snRNP-U1-70K (U1 small nuclear ribonucleoprotein 70 kDa) in Drosophila melanogaster

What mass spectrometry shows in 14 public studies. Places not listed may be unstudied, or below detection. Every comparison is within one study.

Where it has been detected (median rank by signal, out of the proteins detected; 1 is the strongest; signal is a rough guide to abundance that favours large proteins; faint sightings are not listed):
- S2 cells (Drosophila melanogaster with Cricket paralysis virus)  rank 820 of 1400 (1 study)
- S2 cells  rank 840 of 1400 (1 study)
- S2R+ cells  rank 1600 of 4200 (1 study)
- prepupa  rank 2500 of 6900 (1 study)
- head  rank 2500 of 5300 (3 studies, 2200 to 2600)
- testis  rank 2900 of 5700 (1 study)
- larva  rank 3000 of 5000 (1 study)

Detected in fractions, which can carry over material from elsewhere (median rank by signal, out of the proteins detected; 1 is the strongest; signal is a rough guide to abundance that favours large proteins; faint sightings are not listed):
- embryo, nucleus  rank 370 of 3600 (1 study)
- L2-4 cells, final pellet  rank 850 of 3300 (1 study)
- S2 cells, lipid droplets  rank 1100 of 4100 (1 study)

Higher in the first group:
- salm knockdown vs wild type — indirect flight muscles of adult Drosophila melanogaster — 1.4× (n=2)

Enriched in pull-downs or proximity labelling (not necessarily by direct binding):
- Hrp48-GFP pull-down vs GFP alone — anti-GFP pull-downs from ovaries of transgenic Drosophila melanogaster flies — quantified only in Hrp48 (n=3)
- SmD3::HA pull-down vs no-tag control — anti-HA pull-downs from wing imaginal discs of third-instar Drosophila melanogaster larvae — 28× (n=4)

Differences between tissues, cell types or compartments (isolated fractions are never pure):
- jump muscle vs flight muscle — Drosophila melanogaster — 2× higher (n=2)

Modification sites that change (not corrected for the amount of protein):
- K374 SUMOylation (diGly remnant on lysine) (P17133): 6xHis-SUMO-TR pull-down vs wild-type control pull-down — ovaries of adult Drosophila melanogaster, Ni-affinity purified and K-GG enriched — 780× higher (n=3)
- K393 SUMOylation (diGly remnant on lysine) (P17133): 6xHis-SUMO-TR pull-down vs wild-type control pull-down — ovaries of adult Drosophila melanogaster, Ni-affinity purified and K-GG enriched — 900× higher (n=3)
- K403 SUMOylation (diGly remnant on lysine) (P17133): 6xHis-SUMO-TR pull-down vs wild-type control pull-down — ovaries of adult Drosophila melanogaster, Ni-affinity purified and K-GG enriched — quantified only in His-SUMO (n=3)
- K94 SUMOylation (diGly remnant on lysine) (P17133): 6xHis-SUMO-TR pull-down vs wild-type control pull-down — ovaries of adult Drosophila melanogaster, Ni-affinity purified and K-GG enriched — quantified only in His-SUMO (n=3)